CHLRE_17g703250v5 Sugar phosphate transporter domain-containing protein in Chlamydomonas reinhardtii

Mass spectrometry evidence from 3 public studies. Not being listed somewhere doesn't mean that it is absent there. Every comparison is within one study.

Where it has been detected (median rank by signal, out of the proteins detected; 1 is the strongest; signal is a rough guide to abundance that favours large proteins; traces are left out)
  cultured cells | #4800 of 11000 (1 study)

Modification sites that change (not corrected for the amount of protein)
  S347 phosphorylation (CHLRE_17g703250v5): high light for 24 h vs normal light, in Chlamydomonas reinhardtii cells grown photoautotrophically in TP medium (strains CC-124, CC-125 and CC-4375 IFT46::YFP): 2.2-fold lower (n=12)
  S347 phosphorylation (CHLRE_17g703250v5): PetD ΔN vs wild type, in Chlamydomonas reinhardtii cells: 2.7-fold higher (n=4)